Neutral lipids and ceramides in human T-47D breast cancer cells after 7 days of 1 nM giredestrant versus DMSO

T-47D cells are estrogen receptor-positive human breast cancer cells. They were treated for 7 days with 1 nM giredestrant, an oral selective estrogen receptor degrader, or with DMSO vehicle. Triacylglycerols are reported as one identified fatty acid plus the summed composition of the remaining two chains.

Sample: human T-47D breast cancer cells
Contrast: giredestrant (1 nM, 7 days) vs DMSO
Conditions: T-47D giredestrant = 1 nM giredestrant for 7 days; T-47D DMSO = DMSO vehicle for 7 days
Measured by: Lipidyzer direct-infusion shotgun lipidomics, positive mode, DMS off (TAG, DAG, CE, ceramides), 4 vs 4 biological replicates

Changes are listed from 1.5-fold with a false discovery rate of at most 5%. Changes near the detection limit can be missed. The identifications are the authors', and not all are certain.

Of 457 compounds compared, 63 were higher and 125 lower in “T-47D giredestrant” than in “T-47D DMSO”.

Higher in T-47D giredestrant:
Hex2Cer 16:0: 4×; Hex2Cer 24:0: 2.7×; Hex2Cer 24:1: 2.6×; TG 20:4_34:0: 2.5×; TG 20:4_32:0: 2.4×; TG 16:0_38:5: 2.4×; TG 22:4_32:0: 2.4×; TG 20:4_36:0: 2.3×; TG 20:4_33:0: 2.3×; TG 20:4_35:1: 2.3×.
TG 20:4_31:0: 2.3×; TG 22:5_32:0: 2.2×; TG 17:0_36:4: 2.2×; TG 22:4_34:0: 2.1×; TG 20:4_33:1: 2.1×; TG 20:4_34:2: 2.1×; TG 20:4_34:1: 2.1×; TG 20:4_36:2: 2.1×; TG 22:5_34:1: 2.1×; TG 22:5_34:0: 2×.
TG 16:0_38:4: 2×; TG 22:4_34:1: 2×; TG 20:4_36:1: 2×; TG 14:0_38:5: 1.9×; TG 20:3_34:0: 1.9×; TG 18:0_38:4: 1.8×; TG 20:4_32:1: 1.8×; TG 22:6_32:0: 1.8×; TG 16:0_40:6: 1.8×; TG 22:5_30:0: 1.8×.
TG 18:1_38:4: 1.8×; TG 18:2_38:3: 1.8×; TG 16:0_36:4: 1.8×; TG 20:3_32:0: 1.8×; TG 20:4_36:3: 1.7×; TG 20:4_38:2: 1.7×; TG 22:5_34:2: 1.7×; HexCer 18:1;O2/16:0: 1.7×; TG 16:1_38:5: 1.7×; TG 22:5_36:1: 1.7×.
TG 20:5_34:0: 1.7×; TG 22:6_34:0: 1.7×; TG 18:1_38:5: 1.7×; TG 18:0_38:5: 1.7×; TG 22:4_34:2: 1.7×; TG 22:4_36:2: 1.7×; TG 16:0_37:4: 1.6×; TG 20:3_36:1: 1.6×; TG 22:5_32:1: 1.6×; TG 20:4_30:0: 1.6×.
TG 22:6_34:1: 1.6×; TG 20:3_34:2: 1.6×; TG 22:5_36:2: 1.6×; TG 22:4_30:0: 1.6×; DG 16:0_20:4: 1.6×; TG 22:4_32:1: 1.6×; TG 20:5_32:0: 1.6×; TG 22:5_38:6: 1.5×; TG 20:3_34:1: 1.5×; TG 20:3_30:0: 1.5×.
TG 14:0_38:4: 1.5×; TG 18:2_38:5: 1.5×; TG 16:1_38:4: 1.5×.

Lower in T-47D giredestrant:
CE 24:1: 4.2×; CE 20:1: 3.4×; CE 22:1: 3.2×; CE 24:0: 3.1×; TG 18:1_40:1: 2.9×; TG 18:1_40:2: 2.8×; TG 16:0_40:1: 2.6×; DG 14:0_14:0: 2.6×.
TG 16:0_40:2: 2.5×; TG 14:0_38:2: 2.5×; CE 14:0: 2.4×; CE 18:1: 2.4×; TG 20:1_36:1: 2.4×; TG 20:1_36:2: 2.4×; TG 16:1_38:2: 2.3×; TG 12:0_36:1: 2.3×.
TG 18:1_38:0: 2.3×; TG 18:1_38:2: 2.3×; TG 20:1_30:0: 2.3×; TG 20:1_34:2: 2.2×; DG 18:1_20:1: 2.2×; CE 22:6: 2.2×; TG 20:1_32:1: 2.2×; TG 20:1_34:1: 2.2×.
TG 20:0_36:2: 2.2×; TG 18:0_38:2: 2.1×; TG 16:0_38:2: 2.1×; TG 16:0_38:1: 2.1×; TG 12:0_36:2: 2.1×; TG 14:0_36:1: 2.1×; TG 20:0_34:2: 2.1×; CE 16:0: 2×.
TG 16:0_38:0: 2×; TG 20:1_32:2: 2×; TG 20:0_32:1: 2×; CE 16:1: 2×; CE 20:0: 2×; TG 18:1_28:0: 2×; CE 22:2: 1.9×; TG 16:0_42:7: 1.9×.
TG 14:0_36:2: 1.9×; TG 18:1_36:1: 1.9×; TG 12:0_34:0: 1.9×; TG 20:1_32:0: 1.9×; TG 16:0_39:1: 1.9×; TG 20:0_34:1: 1.9×; TG 20:1_34:0: 1.9×; CE 20:4: 1.9×.
TG 16:1_36:1: 1.9×; TG 18:1_30:1: 1.9×; TG 12:0_32:1: 1.9×; TG 12:0_34:1: 1.9×; TG 14:0_30:1: 1.8×; DG 14:0_16:0: 1.8×; TG 14:0_34:2: 1.8×; DG 14:0_16:1: 1.8×.
TG 16:0_40:8: 1.8×; TG 14:0_36:0: 1.8×; TG 18:1_36:2: 1.8×; TG 12:0_34:2: 1.8×; TG 14:0_32:1: 1.8×; TG 16:1_30:1: 1.8×; CE 20:5: 1.8×; TG 16:1_36:0: 1.8×.
TG 16:1_36:2: 1.7×; TG 14:0_30:0: 1.7×; CE 18:0: 1.7×; TG 18:0_30:1: 1.7×; TG 18:0_28:0: 1.7×; TG 18:1_32:1: 1.7×; TG 14:0_32:2: 1.7×; TG 14:1_30:0: 1.7×.
CE 18:3: 1.7×; TG 14:0_28:0: 1.7×; TG 14:1_34:1: 1.7×; TG 18:1_37:2: 1.7×; TG 18:1_30:0: 1.7×; TG 16:0_28:0: 1.7×; DG 14:0_18:1: 1.7×; TG 16:1_28:0: 1.7×.
TG 18:1_36:0: 1.7×; TG 16:1_30:0: 1.7×; TG 14:0_34:1: 1.7×; TG 16:0_30:1: 1.7×; TG 18:0_36:2: 1.7×; TG 12:0_30:0: 1.7×; TG 18:1_34:2: 1.7×; CE 20:2: 1.7×.
TG 18:1_34:1: 1.7×; TG 12:0_32:0: 1.7×; TG 18:1_32:2: 1.7×; DG 20:0_20:0: 1.6×; TG 18:0_36:1: 1.6×; TG 16:1_32:1: 1.6×; TG 16:0_36:1: 1.6×; TG 16:0_36:2: 1.6×.
TG 16:0_40:3: 1.6×; TG 18:0_30:2: 1.6×; TG 14:1_32:1: 1.6×; TG 16:1_34:1: 1.6×; DG 16:1_18:1: 1.6×; TG 16:0_37:2: 1.6×; TG 20:2_36:1: 1.6×; TG 20:0_32:0: 1.6×.
TG 18:0_32:1: 1.6×; CE 22:5: 1.6×; CE 15:0: 1.6×; TG 14:1_36:1: 1.6×; TG 14:0_35:2: 1.6×; TG 16:1_32:2: 1.6×; TG 16:0_32:1: 1.5×; TG 16:1_34:2: 1.5×.
TG 20:0_32:2: 1.5×; TG 14:0_34:0: 1.5×; TG 18:0_32:2: 1.5×; TG 18:0_34:2: 1.5×; TG 18:1_28:1: 1.5×; TG 16:0_24:0: 1.5×; TG 16:0_34:2: 1.5×; DG 16:1_18:0: 1.5×.
TG 16:0_37:1: 1.5×; TG 14:1_36:2: 1.5×; TG 14:1_34:0: 1.5×; CE 20:3: 1.5×; TG 18:1_34:0: 1.5×.

Dihexosylceramides (16:0, 24:0, 24:1) rise the most, roughly 2.6- to four-fold. Triacylglycerols carrying 20:4, 22:4 or 22:5 about double. The losses fall mainly on cholesteryl esters of monounsaturated fatty acids (24:1, 22:1, 20:1, 18:1) and on triacylglycerols with long monounsaturated or saturated chains.